# Mus musculus Timm10b – Mitochondrial import inner membrane translocase subunit Tim10 B

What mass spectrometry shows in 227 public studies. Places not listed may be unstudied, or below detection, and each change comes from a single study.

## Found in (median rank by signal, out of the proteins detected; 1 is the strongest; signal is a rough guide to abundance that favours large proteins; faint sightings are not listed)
• orthotopic ovarian tumor  #480 of 930 (1 study)
• quadriceps muscle  #1000 of 4000 (1 study)
• Purkinje cells  #1000 of 2600 (1 study)
• glomerulus  #1800 of 7400 (2 studies, 1500 to 2200)
• hepatoma cells  #2100 of 8600 (1 study)
• hippocampal neurons  #2000 of 8000 (1 study)
• hypothalamus  #2000 of 6700 (4 studies, 1300 to 2600)
• corpus callosum  #1700 of 4500 (1 study)
• mIMCD3 cells  #1900 of 5400 (1 study)
• heart  #1800 of 4600 (19 studies, middle half 1500 to 2600)
• peritoneal macrophages  #2300 of 6800 (1 study)
• liver-recruited macrophages  #1900 of 4600 (1 study)
• immortalized bone marrow-derived macrophages  #1600 of 3500 (3 studies, 1600 to 3100)
• tibialis anterior muscle  #1200 of 1900 (1 study)
• heart infarct border zone  #1500 of 2900 (1 study)
• small cell lung cancer cells  #2200 of 5700 (1 study)
• right ventricle  #2100 of 4900 (3 studies, 1900 to 2200)
• left ventricle  #2100 of 4800 (5 studies, 1600 to 2900)
• CD8+ T cells  #2500 of 7100 (3 studies, 1700 to 3600)
• cortical neurons  #2600 of 6900 (3 studies, 2400 to 5700)
• heart left ventricle  #1800 of 3500 (2 studies, 1800 to 1900)
• hepatocytes  #2300 of 5300 (2 studies, 2100 to 2500)
• muscle satellite cells  #1700 of 2700 (1 study)
• morula  #1800 of 3300 (1 study)
• intestinal crypts  #2100 of 4100 (1 study)
• C2C12 myotubes  #2400 of 5300 (2 studies, 1300 to 3400)
• cardiomyocytes  #2500 of 5800 (2 studies, 2300 to 2700)
• brown adipose tissue  #2600 of 6000 (5 studies, 1400 to 5200)
• kidney tubules  #2600 of 6100 (2 studies, 2600 to 2700)
• cardiac outflow tract  #2700 of 6200 (1 study)
• IMG microglial cells  #3200 of 8100 (1 study)
• brain  #2700 of 5800 (24 studies, middle half 2000 to 3400)
• pancreatic islets  #3100 of 7200 (2 studies, 2400 to 3700)
• cerebral cortex  #3000 of 6900 (6 studies, 2200 to 4800)
• hippocampus  #2600 of 5100 (20 studies, middle half 1800 to 3300)
• kidney  #3000 of 6700 (11 studies, middle half 2600 to 3700)
• striatum  #2800 of 5700 (5 studies, 2300 to 5100)
• intestine  #3300 of 7800 (2 studies, 2600 to 4100)
• left atrium  #2800 of 5500 (1 study)
• cortex  #2800 of 5400 (2 studies, 2700 to 2900)
• thalamus  #3600 of 8800 (1 study)
• Hepa 1-6 cells  #3400 of 7800 (1 study)
• cerebellum  #3200 of 6600 (5 studies, 2200 to 4500)
• brain endothelial cells  #2900 of 5500 (3 studies, 2700 to 3100)
• GT1-7 cells  #2600 of 4200 (1 study)
• splenic red pulp macrophages  #3200 of 6400 (1 study)
• lung adenocarcinoma cells  #3000 of 5500 (1 study)
• dentate gyrus  #2800 of 4700 (1 study)
• liver  #3100 of 5800 (27 studies, middle half 2700 to 4000)
• skeletal muscle  #2700 of 4200 (6 studies, 2500 to 5100)
• primary myoblasts  #2900 of 5000 (2 studies, 2700 to 3200)
• gonadal adipose tissue  #3300 of 6400 (1 study)
• kidney medullary cells  #2700 of 4200 (1 study)
• embryonic stem cells  #3200 of 5600 (11 studies, middle half 2800 to 4100)
• reprogrammed hepatocytes  #2600 of 3800 (1 study)
• right atrium  #3200 of 5500 (1 study)
• CD4+ T cells  #3400 of 6100 (3 studies, 2900 to 3600)
• femur  #3500 of 6200 (1 study)
• blood progenitor cells  #4000 of 8300 (1 study)
• hematopoietic progenitor cells  #3600 of 6600 (1 study)
• intestinal epithelial cells  #3900 of 7300 (1 study)
• round spermatids  #3600 of 6100 (2 studies, 3200 to 4000)
• gonadal white adipocytes  #4000 of 7600 (1 study)
• embryonic fibroblasts  #3900 of 6900 (8 studies, middle half 2900 to 4800)
• NIH-3T3 cells  #3900 of 6800 (1 study)
• colon epithelium (Mus musculus with Citrobacter rodentium)  #3800 of 6300 (1 study)
• activated splenocytes  #3400 of 5000 (1 study)
• lung tumor  #3600 of 5500 (1 study)
• pelvis  #3800 of 6100 (1 study)
• forearm bone  #3900 of 6400 (1 study)
• Ba/F3 cells  #3800 of 5700 (1 study)
• prefrontal cortex  #3800 of 5700 (2 studies, 3500 to 4200)
• lung  #4700 of 8400 (3 studies, 1900 to 4800)
• pluripotent stem cells  #4300 of 7000 (1 study)
• mast cells  #4200 of 6600 (1 study)
• MIN6 cells  #4700 of 8300 (1 study)
• diaphragm  #4100 of 6100 (1 study)
• testis  #4900 of 8600 (1 study)
• pancreas  #4700 of 7900 (1 study)
• pancreatic cancer cells  #4600 of 7100 (1 study)
• T cells  #4700 of 7400 (1 study)
• stomach  #4900 of 7700 (3 studies, 4400 to 5300)
• ovary  #5000 of 7900 (1 study)
• anterior presomitic mesoderm  #5000 of 7800 (1 study)
• fibroblasts  #5100 of 7900 (1 study)
• somites  #5100 of 7500 (1 study)
• posterior presomitic mesoderm  #5100 of 7400 (1 study)
• spleen  #5800 of 8600 (3 studies, 4500 to 6300)

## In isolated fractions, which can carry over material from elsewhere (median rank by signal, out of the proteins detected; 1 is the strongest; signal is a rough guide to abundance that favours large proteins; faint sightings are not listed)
• heart, mitochondria  #300 of 1700 (1 study)
• striatum, synaptic membranes  #490 of 2400 (1 study)
• heart, membranes  #1200 of 4900 (1 study)
• cortical neuron soma, soma  #1500 of 5800 (1 study)
• bone marrow, membranes  #1900 of 8500 (1 study)

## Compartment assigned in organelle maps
• mitochondrion  E14TG2a cells

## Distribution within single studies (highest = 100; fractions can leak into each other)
• right ventricle 100, left ventricle 87, left atrium 50, right atrium 38
• kidney 100, lung 37, spleen 11
• heart 100, brain 70, kidney 48, liver 41, down to large intestine 10
• fractions of 4T1 cells: blebbisomes 100, 2800 g pellet 77, motile vesicles 40, small extracellular vesicles 24, down to large extracellular vesicles 13

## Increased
• primary B cells from mouse lymph nodes | activated vs naive | quantified only in Activated control (n=3)
• splenic CD23+ B cells from mice, purified and stimulated in vitro | TLR9 ligand added vs none, in Rock1 knockout B cells stimulated with anti-IgM and anti-CD40 | 1.5× (n=4)
• brain of C57BL/6J mice | 4 weeks vs 1 week of age | 1.8× (n=9)
• crude mitochondrial fraction from brown adipose tissue of adult mice | cold (6 °C) for 24 h vs thermoneutrality (30 °C) | 1.6× (n=3)
• crude mitochondrial fraction from brown adipose tissue of adult mice | cold (6 °C) for 3 days vs thermoneutrality (30 °C) | 1.8× (n=3)
• crude mitochondrial fraction from brown adipose tissue of adult mice | cold (6 °C) for 7 days vs thermoneutrality (30 °C) | 1.6× (n=3)
• CD8+ T cells from wild-type mice | CD3/CD28 stimulation for 48 h vs not stimulated, Foxk1 knockout | 2.3× (n=4)
• gastrocnemius muscle of adult male mice | COX10 knockout vs wild type | 3.2× (n=3)
• mouse embryonic stem cell-derived gastruloids | 48 h vs 0 h | quantified only in 48 h (n=3)
• mouse embryonic stem cell-derived gastruloids | 72 h vs 0 h | quantified only in 72 h (n=3)
• mouse embryonic stem cell-derived gastruloids | 96 h vs 0 h | quantified only in 96 h (n=3)
• mouse embryonic stem cell-derived gastruloids | 120 h vs 0 h | quantified only in 120 h (n=3)
• ultrapure mitochondria isolated from hearts of 17-week-old mice | Ssbp1 knockout vs control | 1.6× (n=5)
• Percoll-purified mitochondria from hearts of mice | Polrmt knockout vs control | 1.5× (n=9)
• Percoll-purified mitochondria from hearts of mice | Tfam knockout vs control | 1.6× (n=2)
• immortalized bone-marrow-derived macrophages from mice | extracellular lipid IVa vs extracellular Kdo2-lipid A (1 ng/mL, 24 h) | quantified only in Extracellular IVa (n=3)
• kidney of C57BL/6J mice | 4 weeks vs 1 week of age | 2.2× (n=10)
• mitochondria isolated from liver of adult C3H/HeJ mice | DEN-induced tumor vs saline-treated liver | 1.6× (n=8)
• ultrapure mitochondria isolated from liver of adult male C57BL/6N mice on a high-fat diet | IMT vs vehicle, both on a high-fat diet | 1.7× (n=3)
• mouse NIH-3T3 fibroblasts | valinomycin vs vehicle | quantified only in Valinomycin (n=3)
• cultured NG2-positive pericytes from mouse skin | siRNA knockdown vs negative control siRNA | 1.6× (n=3)
• primary hepatocytes isolated from liver of adult male C57BL/6NTac mice and 2D-cultured vs liver of adult male C57BL/6NTac mice | 24 h 2D culture of primary hepatocytes vs whole liver | 3.1× (n=8)
• sorted male germ cells from mouse testis | early pachytene vs zygotene spermatocytes | 2× (n=3)
• subcutaneous white adipose tissue of male C57BL/6J mice | cold (5 °C) vs thermoneutral (30 °C), 3 weeks | 3.5× (n=5)
• white adipose tissue of mice | 5% protein vs 20% protein diet, both high-carbohydrate, wild type | 2.1× (n=4)

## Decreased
• splenic follicular B cells from mice, sorted and activated in culture with anti-IgM and IL-4 for 24 h | Myc knockout vs control | 1.8× (n=3)
• C2C12 mouse myotubes | sorafenib vs DMSO | 4× (n=3)
• immortalized mouse embryonic fibroblasts | Clpp knockout vs control, both with non-targeting siRNA | 2.1× (n=3)
• mouse E14Tg2a embryonic stem cells | PD0325901 only (CHIR99021 withdrawn) for 3 days vs 2iL | 1.6× (n=3)
• mouse macrophages in culture | Neisseria OMVs (50 µg/mL, 24 h) vs PBS | 2.6× (n=3)
• oocytes isolated from mouse ovaries | postnatal day 15 vs day 10 | 2.4× (n=6)
• right ventricle of mice | Pkp2 conditional knockout vs control | 1.3× (n=5)
• right ventricle of adult mice | high-fat diet, L-NAME and chronic hypoxia vs standard chow diet | 1.5× (n=4)

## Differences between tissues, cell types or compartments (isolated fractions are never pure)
• extracellular vesicles from mouse 4T1 breast cancer cells | MoVes vs large EVs | 2.6× higher (n=3)
• Mus musculus brain | MDVs vs parental mitochondria, PINK1 wild-type | 7× higher (n=3)
• Mus musculus brain | MDVs vs parental mitochondria, PINK1 knockout | 6.9× higher (n=3)
• Mus musculus | isolated brain endothelial cells vs full brain tissue | 2× lower (n=4)
• Mus musculus mitochondria | heart vs brown adipose tissue | 1.6× lower (n=5)
• Mus musculus nuclear extract | kidney vs liver, ZT4 | 2.1× higher (n=3)
• heart tissue of mice | left atrium vs left ventricle | 1.7× lower (n=3)
• Mus musculus | lung vs kidney | 3× lower (n=3)
• heart tissue of mice | right atrium vs right ventricle | 2.7× lower (n=3)